== Protein abundance in Pseudomonas aeruginosa PAO1 cultures treated with pyocin L1 (1 to 390 of 3900) ==

Pseudomonas aeruginosa PAO1 cultures were grown for five hours with pyocin L1, and whole-cell pellets were digested and analysed by label-free mass spectrometry. Pyocin L1 is a lectin-like, L-type protein bacteriocin made by P. aeruginosa strains to kill competing strains. The study reports that it binds BamA, the central subunit of the BAM complex that folds and inserts proteins into the outer membrane, and blocks its lateral gate without entering the cell.

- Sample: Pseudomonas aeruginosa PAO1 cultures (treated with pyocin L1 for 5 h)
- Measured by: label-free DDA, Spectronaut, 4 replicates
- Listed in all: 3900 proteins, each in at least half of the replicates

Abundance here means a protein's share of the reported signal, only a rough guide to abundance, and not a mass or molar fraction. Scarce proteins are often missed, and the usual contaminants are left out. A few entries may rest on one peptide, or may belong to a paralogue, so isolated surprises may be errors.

- oprF (Outer membrane porin F) | 1.7%
- tufA (Elongation factor Tu) | 1.1%
- groEL (Chaperonin GroEL) | 1%
- sodB (Superoxide dismutase [Fe]) | 0.88%
- rpsP (Small ribosomal subunit protein bS16) | 0.83%
- PA3529 (Probable peroxidase) | 0.8%
- rplA (Large ribosomal subunit protein uL1) | 0.75%
- rpsD (Small ribosomal subunit protein uS4) | 0.71%
- atpA (ATP synthase subunit alpha) | 0.69%
- PA4861 (Probable ATP-binding component of ABC transporter) | 0.69%
- sucC (Succinate--CoA ligase [ADP-forming] subunit beta) | 0.64%
- ahpC (Alkyl hydroperoxide reductase C) | 0.63%
- fusA (Elongation factor G 1) | 0.62%
- groES (Co-chaperonin GroES) | 0.61%
- rplB (Large ribosomal subunit protein uL2) | 0.6%
- PA0456 (Probable cold-shock protein) | 0.56%
- fliC (B-type flagellin) | 0.55%
- rpsI (Small ribosomal subunit protein uS9) | 0.54%
- pilA (Type IV major pilin protein PilA) | 0.52%
- rplK (Large ribosomal subunit protein uL11) | 0.52%
- rpsG (Small ribosomal subunit protein uS7) | 0.49%
- lpdG (Dihydrolipoyl dehydrogenase) | 0.49%
- rplO (Large ribosomal subunit protein uL15) | 0.49%
- PA1159 (Probable cold-shock protein) | 0.48%
- rplY (Large ribosomal subunit protein bL25) | 0.47%
- rpsK (Small ribosomal subunit protein uS11) | 0.47%
- rplJ (Large ribosomal subunit protein uL10) | 0.46%
- fusB (Elongation factor G 2) | 0.43%
- PA3309 (UspA domain-containing protein) | 0.43%
- PA1053 (Glycine zipper 2TM domain-containing protein) | 0.4%
- rpsN (Small ribosomal subunit protein uS14) | 0.4%
- rpsE (Small ribosomal subunit protein uS5) | 0.4%
- acnB (Aconitate hydratase B) | 0.4%
- fadB (Fatty acid oxidation complex subunit alpha) | 0.39%
- rplC (Large ribosomal subunit protein uL3) | 0.38%
- fabG (3-oxoacyl-[acyl-carrier-protein] reductase FabG) | 0.38%
- hupB (DNA-binding protein HU-beta) | 0.38%
- rpmB (Large ribosomal subunit protein bL28) | 0.37%
- tsf (Elongation factor Ts) | 0.37%
- rpsA (Small ribosomal subunit protein bS1) | 0.37%
- etfA (Electron transfer flavoprotein subunit alpha) | 0.36%
- gdhB (NAD-specific glutamate dehydrogenase) | 0.36%
- aceE (Pyruvate dehydrogenase E1 component) | 0.36%
- rplR (Large ribosomal subunit protein uL18) | 0.35%
- accC (Biotin carboxylase) | 0.35%
- dnaK (Chaperone protein DnaK) | 0.35%
- arcA (Arginine deiminase) | 0.34%
- etfB (Electron transfer flavoprotein subunit beta) | 0.33%
- rpsR (Small ribosomal subunit protein bS18) | 0.33%
- ndk (Nucleoside diphosphate kinase) | 0.33%
- rplS (Large ribosomal subunit protein bL19) | 0.32%
- rplE (Large ribosomal subunit protein uL5) | 0.32%
- atpD (ATP synthase subunit beta) | 0.32%
- sucD (Succinate--CoA ligase [ADP-forming] subunit alpha) | 0.31%
- rpsQ (Small ribosomal subunit protein uS17) | 0.31%
- rplF (Large ribosomal subunit protein uL6) | 0.31%
- pal (Peptidoglycan-associated lipoprotein) | 0.3%
- rpsT (Small ribosomal subunit protein bS20) | 0.3%
- rplQ (Large ribosomal subunit protein bL17) | 0.28%
- tig (Trigger factor) | 0.27%
- hcp1 (Protein hcp1) | 0.27%
- hpd (4-hydroxyphenylpyruvate dioxygenase) | 0.27%
- rpsJ (Small ribosomal subunit protein uS10) | 0.27%
- arcB (Ornithine carbamoyltransferase, catabolic) | 0.26%
- phaF (Polyhydroxyalkanoate synthesis protein PhaF) | 0.26%
- sdhB (Succinate dehydrogenase iron-sulfur subunit) | 0.26%
- icd (Isocitrate dehydrogenase) | 0.25%
- rpoC (DNA-directed RNA polymerase subunit beta') | 0.25%
- PA0745 (Probable enoyl-CoA hydratase/isomerase) | 0.25%
- rpoB (DNA-directed RNA polymerase subunit beta) | 0.25%
- PA0070 (Glycine zipper domain-containing protein) | 0.24%
- rplU (Large ribosomal subunit protein bL21) | 0.24%
- rplD (Large ribosomal subunit protein uL4) | 0.23%
- rplV (Large ribosomal subunit protein uL22) | 0.23%
- rplX (Large ribosomal subunit protein uL24) | 0.23%
- phzS (5-methylphenazine-1-carboxylate 1-monooxygenase) | 0.23%
- phhB (Pterin-4-alpha-carbinolamine dehydratase) | 0.23%
- atoB (Acetyl-CoA acetyltransferase) | 0.23%
- rpsU (Small ribosomal subunit protein bS21) | 0.23%
- PA3262 (Peptidyl-prolyl cis-trans isomerase) | 0.23%
- rpoA (DNA-directed RNA polymerase subunit alpha) | 0.23%
- fahA (fumarylacetoacetase) | 0.22%
- rpmF (Large ribosomal subunit protein bL32) | 0.22%
- PA2553 (Probable acyl-CoA thiolase) | 0.21%
- bkdA1 (2-oxoisovalerate dehydrogenase subunit alpha) | 0.21%
- PA0962 (Probable dna-binding stress protein) | 0.21%
- sucB (Dihydrolipoyllysine-residue succinyltransferase component of 2-oxoglutarate dehydrogenase complex) | 0.21%
- rpsC (Small ribosomal subunit protein uS3) | 0.21%
- accB (Biotin carboxyl carrier protein of acetyl-CoA carboxylase) | 0.2%
- PA3940 (Probable DNA binding protein) | 0.2%
- oprG (Outer membrane protein OprG) | 0.2%
- hflC (Protein HflC) | 0.2%
- oprD (Porin D) | 0.2%
- oprI (Major outer membrane lipoprotein) | 0.19%
- pnp (Polyribonucleotide nucleotidyltransferase) | 0.19%
- rpsH (Small ribosomal subunit protein uS8) | 0.19%
- mvaT (MvaT) | 0.18%
- wbpA (UDP-N-acetyl-D-glucosamine 6-dehydrogenase) | 0.18%
- PA5046 (Malic enzyme) | 0.18%
- recA (Protein RecA) | 0.18%
- nusG (Transcription termination/antitermination protein NusG) | 0.18%
- dksA (RNA polymerase-binding transcription factor DksA) | 0.18%
- adk (Adenylate kinase) | 0.18%
- aceF (Dihydrolipoyllysine-residue acetyltransferase component of pyruvate dehydrogenase complex) | 0.18%
- phzB1 (Phenazine biosynthesis protein PhzB1) | 0.17%
- rpsM (Small ribosomal subunit protein uS13) | 0.17%
- rplM (Large ribosomal subunit protein uL13) | 0.17%
- minD (Septum site-determining protein MinD) | 0.17%
- rplT (Large ribosomal subunit protein bL20) | 0.17%
- clpB (Chaperone protein ClpB) | 0.17%
- rplP (Large ribosomal subunit protein uL16) | 0.17%
- rpmE (Large ribosomal subunit protein bL31) | 0.17%
- PA0506 (Probable acyl-CoA dehydrogenase) | 0.16%
- katA (Catalase A) | 0.16%
- prpC (Citrate synthase) | 0.16%
- pgk (Phosphoglycerate kinase) | 0.16%
- rpsO (Small ribosomal subunit protein uS15) | 0.16%
- pagL (Lipid A deacylase PagL) | 0.16%
- PA0588 (PrkA AAA domain-containing protein) | 0.16%
- ilvE (Branched-chain-amino-acid aminotransferase) | 0.16%
- idh (Isocitrate dehydrogenase) | 0.16%
- rplN (Large ribosomal subunit protein uL14) | 0.16%
- efp (Elongation factor P) | 0.15%
- rpsS (Small ribosomal subunit protein uS19) | 0.15%
- ilvC (Ketol-acid reductoisomerase (NADP(+))) | 0.15%
- eno (Enolase) | 0.15%
- oprH (PhoP/Q and low Mg2+ inducible outer membrane protein H1) | 0.15%
- wbpB (UDP-N-acetyl-2-amino-2-deoxy-D-glucuronate oxidase) | 0.15%
- ssb (Single-stranded DNA-binding protein) | 0.15%
- PA4431 (Ubiquinol-cytochrome c reductase iron-sulfur subunit) | 0.15%
- ettA (Energy-dependent translational throttle protein EttA) | 0.15%
- pctA (Methyl-accepting chemotaxis protein PctA) | 0.14%
- PA3001 (Glyceraldehyde-3-phosphate dehydrogenase) | 0.14%
- pyrG (CTP synthase) | 0.14%
- PA4495 (DUF541 domain-containing protein) | 0.14%
- PA2575 (Nitroreductase domain-containing protein) | 0.14%
- tal (Transaldolase) | 0.14%
- tktA (Transketolase) | 0.14%
- ahcY (Adenosylhomocysteinase) | 0.14%
- htpG (Chaperone protein HtpG) | 0.14%
- rplI (Large ribosomal subunit protein bL9) | 0.14%
- greA (Transcription elongation factor GreA) | 0.14%
- lpdV (Dihydrolipoyl dehydrogenase) | 0.14%
- rpmA (Large ribosomal subunit protein bL27) | 0.14%
- clpP2 (ATP-dependent Clp protease proteolytic subunit 2) | 0.14%
- pckA (Phosphoenolpyruvate carboxykinase (ATP)) | 0.14%
- prs (Ribose-phosphate pyrophosphokinase) | 0.14%
- cbpD (Chitin-binding protein CbpD) | 0.14%
- rpsB (Small ribosomal subunit protein uS2) | 0.13%
- mexA (Multidrug resistance protein MexA) | 0.13%
- infB (Translation initiation factor IF-2) | 0.13%
- davT (5-aminovalerate aminotransferase DavT) | 0.13%
- mucD (Probable periplasmic serine endoprotease DegP-like) | 0.13%
- PA5178 (Peptidoglycan-binding protein LysM) | 0.13%
- dnaN (Beta sliding clamp) | 0.13%
- sdhA (Succinate dehydrogenase flavoprotein subunit) | 0.13%
- fadA (3-ketoacyl-CoA thiolase) | 0.13%
- PA2953 (Electron transfer flavoprotein-ubiquinone oxidoreductase) | 0.13%
- aspC (Aspartate aminotransferase) | 0.13%
- rpsL (Small ribosomal subunit protein uS12) | 0.13%
- liuA (Isovaleryl-CoA dehydrogenase, mitochondrial) | 0.13%
- gcvP1 (Glycine dehydrogenase (decarboxylating) 1) | 0.13%
- fabA (3-hydroxydecanoyl-[acyl-carrier-protein] dehydratase) | 0.13%
- aruC (Succinylornithine transaminase/acetylornithine aminotransferase) | 0.12%
- gcvT2 (aminomethyltransferase) | 0.12%
- PA2760 (Probable outer membrane protein) | 0.12%
- purA (Adenylosuccinate synthetase) | 0.12%
- ppsA (Phosphoenolpyruvate synthase) | 0.12%
- gltA (Citrate synthase) | 0.12%
- PA0423 (UPF0312 protein PA0423) | 0.12%
- bkdB (Lipoamide acyltransferase component of branched-chain alpha-keto acid dehydrogenase complex) | 0.12%
- algP (Transcriptional regulatory protein AlgP) | 0.12%
- nrdA (Ribonucleoside-diphosphate reductase) | 0.12%
- PA3729 (Flotillin family protein) | 0.12%
- rho (Transcription termination factor Rho) | 0.12%
- hflK (Protein HflK) | 0.12%
- clpX (ATP-dependent Clp protease ATP-binding subunit ClpX) | 0.12%
- rplW (Large ribosomal subunit protein uL23) | 0.12%
- algC (Phosphomannomutase/phosphoglucomutase) | 0.12%
- PA4333 (Fumarate hydratase class I) | 0.12%
- PA5312 (Probable aldehyde dehydrogenase) | 0.12%
- glnA (Glutamine synthetase) | 0.12%
- fimV (Motility hub protein FimV) | 0.12%
- PA4352 (UspA domain-containing protein) | 0.11%
- mmsB (3-hydroxyisobutyrate dehydrogenase) | 0.11%
- PA4842 (DUF2333 family protein) | 0.11%
- lpxC (UDP-3-O-acyl-N-acetylglucosamine deacetylase) | 0.11%
- PA2667 (MvaT DNA-binding domain-containing protein) | 0.11%
- oprM (Outer membrane protein OprM) | 0.11%
- mreB (Cell shape-determining protein MreB) | 0.11%
- fabY (Beta-ketoacyl-[acyl-carrier-protein] synthase FabY) | 0.11%
- PA5245 (Glyoxalase) | 0.11%
- PA4639 (Lipoprotein) | 0.11%
- hemB (Delta-aminolevulinic acid dehydratase) | 0.11%
- hmgA (Homogentisate 1,2-dioxygenase) | 0.11%
- infA (Translation initiation factor IF-1) | 0.11%
- accA (Acetyl-coenzyme A carboxylase carboxyl transferase subunit alpha) | 0.11%
- dhcB (3-oxoadipate CoA-transferase) | 0.1%
- lap (Aminopeptidase) | 0.1%
- guaB (Inosine-5'-monophosphate dehydrogenase) | 0.1%
- fba (Fructose-bisphosphate aldolase) | 0.1%
- astD (N-succinylglutamate 5-semialdehyde dehydrogenase) | 0.1%
- tpx (Thiol peroxidase) | 0.1%
- sucA (oxoglutarate dehydrogenase (succinyl-transferring)) | 0.1%
- pqsB (2-heptyl-4(1H)-quinolone synthase subunit PqsB) | 0.1%
- PA3332 (Uncharacterized PhzA/B-like protein PA3332) | 0.1%
- rpsF (Small ribosomal subunit protein bS6) | 0.099%
- PA2582 (ProQ/FinO domain-containing protein) | 0.099%
- clpV1 (AAA+ ATPase ClpV1) | 0.099%
- atpG (ATP synthase gamma chain) | 0.099%
- selU (tRNA 2-selenouridine synthase) | 0.098%
- PA0833 (OmpA-like domain-containing protein) | 0.098%
- gyrA (DNA gyrase subunit A) | 0.098%
- edd (Phosphogluconate dehydratase) | 0.098%
- serA (D-3-phosphoglycerate dehydrogenase) | 0.097%
- glpK2 (Glycerol kinase 2) | 0.097%
- galU (UTP--glucose-1-phosphate uridylyltransferase) | 0.097%
- pqsC (2-heptyl-4(1H)-quinolone synthase subunit PqsC) | 0.096%
- ppiB (Peptidyl-prolyl cis-trans isomerase) | 0.096%
- rpmD (Large ribosomal subunit protein uL30) | 0.096%
- liuD (Methylcrotonyl-CoA carboxylase, alpha-subunit (Biotin-containing)) | 0.096%
- nuoC (NADH-quinone oxidoreductase subunit C/D) | 0.095%
- dapD (2,3,4,5-tetrahydropyridine-2,6-dicarboxylate N-succinyltransferase) | 0.095%
- bauC (Malonate-semialdehyde dehydrogenase) | 0.094%
- glyA2 (Serine hydroxymethyltransferase 2) | 0.094%
- PA1216 (Methyltransferase domain-containing protein) | 0.093%
- bkdA2 (2-oxoisovalerate dehydrogenase subunit beta) | 0.093%
- PA0102 (Carbonic anhydrase) | 0.093%
- PA0744 (3-hydroxyisobutyryl-CoA hydrolase) | 0.092%
- PA3647 (Skp-like protein) | 0.092%
- PA0329 (UPF0339 protein PA0329) | 0.092%
- atpF (ATP synthase subunit b) | 0.092%
- carB (Carbamoyl phosphate synthase large chain) | 0.091%
- zwf (Glucose-6-phosphate 1-dehydrogenase) | 0.091%
- metK (S-adenosylmethionine synthase) | 0.091%
- PA1464 (Probable purine-binding chemotaxis protein) | 0.09%
- PA0537 (LemA family protein) | 0.09%
- mmsA (Methylmalonate-semialdehyde dehydrogenase [acylating]) | 0.09%
- tssC1 (Type VI secretion system sheath protein TssC1) | 0.09%
- guaA (GMP synthase [glutamine-hydrolyzing]) | 0.09%
- glnS (Glutamine--tRNA ligase) | 0.089%
- PA5258 (Heme biosynthesis operon protein HemX) | 0.089%
- rhlE (ATP-dependent RNA helicase RhlE) | 0.089%
- arcC (Carbamate kinase) | 0.089%
- trpS (Tryptophan--tRNA ligase) | 0.088%
- PA5528 (Tim44-like domain-containing protein) | 0.088%
- PA4701 (Aminoglycoside phosphotransferase domain-containing protein) | 0.088%
- ftsZ (Cell division protein FtsZ) | 0.087%
- rmlC (dTDP-4-dehydrorhamnose 3,5-epimerase) | 0.087%
- rpmG (Large ribosomal subunit protein bL33) | 0.087%
- pepA (Cytosol aminopeptidase) | 0.087%
- lptE (LPS-assembly lipoprotein LptE) | 0.087%
- PA1324 (Carboxypeptidase regulatory-like domain-containing protein) | 0.087%
- PA4632 (Peptidase M48 domain-containing protein) | 0.085%
- ppiC2 (Peptidyl-prolyl cis-trans isomerase C) | 0.085%
- ansB (Glutaminase-asparaginase) | 0.085%
- PA4131 (Probable iron-sulfur protein) | 0.085%
- metG (Methionine--tRNA ligase) | 0.084%
- PA3187 (Probable ATP-binding component of ABC transporter) | 0.084%
- phoP (Two-component response regulator PhoP) | 0.084%
- PA4022 (Probable aldehyde dehydrogenase) | 0.084%
- carA (Carbamoyl phosphate synthase small chain) | 0.084%
- rne (Ribonuclease E) | 0.083%
- PA4907 (Probable short-chain dehydrogenase) | 0.083%
- PA5134 (Probable carboxyl-terminal protease) | 0.083%
- lysC (Aspartokinase) | 0.083%
- phzM (Phenazine-1-carboxylate N-methyltransferase) | 0.082%
- PA1772 (Putative 4-hydroxy-4-methyl-2-oxoglutarate aldolase) | 0.082%
- sthA (Soluble pyridine nucleotide transhydrogenase) | 0.082%
- aotJ (L-arginine-binding protein) | 0.082%
- PA3716 (WG repeat-containing protein) | 0.081%
- phzF1 (Trans-2,3-dihydro-3-hydroxyanthranilate isomerase) | 0.081%
- fabV (Enoyl-[acyl-carrier-protein] reductase [NADH]) | 0.08%
- frr (Ribosome-recycling factor) | 0.08%
- pykA (Pyruvate kinase) | 0.08%
- ftsA (Cell division protein FtsA) | 0.08%
- yidC (Membrane protein insertase YidC) | 0.08%
- infC (Translation initiation factor IF-3) | 0.079%
- ppiD (Periplasmic chaperone PpiD) | 0.079%
- ihfA (Integration host factor subunit alpha) | 0.079%
- gcvT (Aminomethyltransferase) | 0.079%
- icmP (Insulin-cleaving metalloproteinase outer membrane protein) | 0.079%
- trxA (Thioredoxin) | 0.079%
- PA0400 (Probable cystathionine gamma-lyase) | 0.078%
- PA4772 (D-lactate dehydrogenase (cytochrome)) | 0.078%
- PA4130 (Probable sulfite or nitrite reductase) | 0.078%
- PA2069 (Probable carbamoyl transferase) | 0.077%
- qor (Quinone oxidoreductase) | 0.077%
- putA (Bifunctional protein PutA) | 0.077%
- PA1403 (Probable transcriptional regulator) | 0.077%
- dapB (4-hydroxy-tetrahydrodipicolinate reductase) | 0.077%
- phhC (Aromatic-amino-acid aminotransferase) | 0.076%
- rpmH (Large ribosomal subunit protein bL34) | 0.076%
- pslE (PslE) | 0.076%
- PA1830 (SCP2 domain-containing protein) | 0.075%
- fpr (Ferredoxin--NADP reductase) | 0.074%
- glnK (Nitrogen regulatory protein P-II 2) | 0.074%
- gyrB (DNA gyrase subunit B) | 0.074%
- bamB (Outer membrane protein assembly factor BamB) | 0.073%
- purL (Phosphoribosylformylglycinamidine synthase) | 0.073%
- braC (Leucine-, isoleucine-, valine-, threonine-, and alanine-binding protein) | 0.073%
- lpxB (Lipid-A-disaccharide synthase) | 0.073%
- PA3723 (Probable FMN oxidoreductase) | 0.073%
- mexB (Multidrug resistance protein MexB) | 0.072%
- nusA (Transcription termination/antitermination protein NusA) | 0.072%
- fabB (3-oxoacyl-[acyl-carrier-protein] synthase 1) | 0.072%
- pqsD (Anthraniloyl-CoA anthraniloyltransferase) | 0.071%
- accD (Acetyl-coenzyme A carboxylase carboxyl transferase subunit beta) | 0.071%
- atpH (ATP synthase subunit delta) | 0.071%
- proA (Gamma-glutamyl phosphate reductase) | 0.07%
- ileS (Isoleucine--tRNA ligase) | 0.07%
- PA4785 (Probable acyl-CoA thiolase) | 0.07%
- PA5339 (RidA family protein) | 0.07%
- wbpG (LPS biosynthesis protein WbpG) | 0.07%
- ftsK (DNA translocase FtsK) | 0.07%
- PA5435 (Probable transcarboxylase subunit) | 0.069%
- PA1127 (Probable oxidoreductase) | 0.069%
- PA3031 (Lipoprotein YgdI/YgdR-like SH3-like domain-containing protein) | 0.069%
- PA3731 (PspA/IM30 family protein) | 0.069%
- proS (Proline--tRNA ligase) | 0.069%
- PA1789 (UspA domain-containing protein) | 0.069%
- PA1288 (Probable outer membrane protein) | 0.069%
- mcpB (Methyl-accepting chemotaxis protein McpB) | 0.069%
- wbpI (UDP-2,3-diacetamido-2,3-dideoxy-D-glucuronate 2-epimerase) | 0.068%
- PA4974 (Probable outer membrane protein) | 0.068%
- PA1833 (Probable oxidoreductase) | 0.068%
- thrS (Threonine--tRNA ligase) | 0.068%
- PA1069 (Tetratricopeptide repeat protein) | 0.067%
- argS (Arginine--tRNA ligase) | 0.067%
- gpmI (2,3-bisphosphoglycerate-independent phosphoglycerate mutase) | 0.067%
- murA (UDP-N-acetylglucosamine 1-carboxyvinyltransferase) | 0.067%
- anr (Transcriptional activator protein anr) | 0.067%
- valS (Valine--tRNA ligase) | 0.066%
- wzz (O-antigen chain length regulator) | 0.066%
- PA4336 (DJ-1/PfpI domain-containing protein) | 0.066%
- typA (Large ribosomal subunit assembly factor BipA) | 0.066%
- spuD (Putrescine-binding periplasmic protein SpuD) | 0.066%
- PA3349 (Probable chemotaxis protein) | 0.066%
- tolB (Tol-Pal system protein TolB) | 0.066%
- PA3286 (Beta-ketodecanoyl-[acyl-carrier-protein] synthase) | 0.066%
- oprE (Anaerobically-induced outer membrane porin OprE) | 0.065%
- PA4423 (Penicillin-binding protein activator) | 0.065%
- trxB1 (Thioredoxin reductase) | 0.065%
- PA2318 ((S)-ureidoglycine aminohydrolase cupin domain-containing protein) | 0.064%
- PA0399 (cysteine synthase) | 0.064%
- PA5436 (Biotin carboxylase) | 0.064%
- oprB (Porin B) | 0.064%
- fabD (Malonyl CoA-acyl carrier protein transacylase) | 0.063%
- serC (Phosphoserine aminotransferase) | 0.063%
- PA0122 (Hemolysin) | 0.063%
- PA4619 (Probable c-type cytochrome) | 0.063%
- asd (Aspartate-semialdehyde dehydrogenase) | 0.062%
- PA4322 (AAA+ ATPase domain-containing protein) | 0.062%
- cysK (Cysteine synthase) | 0.062%
- PA1344 (Probable short-chain dehydrogenase) | 0.062%
- PA3327 (Probable non-ribosomal peptide synthetase) | 0.062%
- hisA (1-(5-phosphoribosyl)-5-[(5-phosphoribosylamino)methylideneamino] imidazole-4-carboxamide isomerase) | 0.062%
- speA (Probable short-chain dehydrogenase) | 0.061%
- PA0794 (Probable aconitate hydratase) | 0.061%
- aruG (Arginine N-succinyltransferase subunit beta) | 0.061%
- algR (Positive alginate biosynthesis regulatory protein) | 0.061%
- nuoG (NADH-quinone oxidoreductase subunit G) | 0.061%
- PA4434 (Probable oxidoreductase) | 0.061%
- pilQ (Fimbrial assembly protein PilQ) | 0.061%
- fumC1 (Fumarate hydratase class II 1) | 0.06%
- glmS (Glutamine--fructose-6-phosphate aminotransferase [isomerizing]) | 0.06%
- dacC (serine-type D-Ala-D-Ala carboxypeptidase) | 0.06%
- PA1658 (Type VI secretion system contractile sheath large subunit) | 0.06%
- phzG1 (Probable pyridoxamine 5'-phosphate oxidase) | 0.06%
- moaB2 (Molybdenum cofactor biosynthesis protein B) | 0.06%
- liuB (Methylcrotonyl-CoA carboxylase, beta-subunit) | 0.06%
- hslU (ATP-dependent protease ATPase subunit HslU) | 0.059%
- purD (Phosphoribosylamine--glycine ligase) | 0.059%
- mqo2 (Probable malate:quinone oxidoreductase 2) | 0.059%
- tpiA (Triosephosphate isomerase) | 0.059%
- PA4489 (Alpha-2-macroglobulin homolog) | 0.059%
- purC (Phosphoribosylaminoimidazole-succinocarboxamide synthase) | 0.059%
- fur (Ferric uptake regulation protein) | 0.059%
- PA2323 (Probable glyceraldehyde-3-phosphate dehydrogenase) | 0.059%
- lysS (Lysine--tRNA ligase) | 0.058%
- dadX (Alanine racemase, catabolic) | 0.057%
- pslB (mannose-1-phosphate guanylyltransferase) | 0.057%
- pchE (Pyochelin synthetase PchE) | 0.057%
- liuC (3-methylglutaconyl-CoA hydratase) | 0.057%
- PA4429 (Probable cytochrome c1) | 0.056%
- nuoB (NADH-quinone oxidoreductase subunit B) | 0.056%
- PA5257 (HemY N-terminal domain-containing protein) | 0.056%
- leuS (Leucine--tRNA ligase) | 0.056%
- rmlA (Glucose-1-phosphate thymidylyltransferase) | 0.056%
- ilvD (Dihydroxy-acid dehydratase) | 0.055%

Elongation factor Tu, the chaperonin GroEL with its partner GroES, and many ribosomal proteins rank near the top, as is usual for a growing bacterial proteome. The major outer membrane porin OprF is the most abundant protein, and the flagellin FliC and the type IV pilin PilA are also highly ranked. These cells were all treated, so the list describes the intoxicated state rather than normal growth.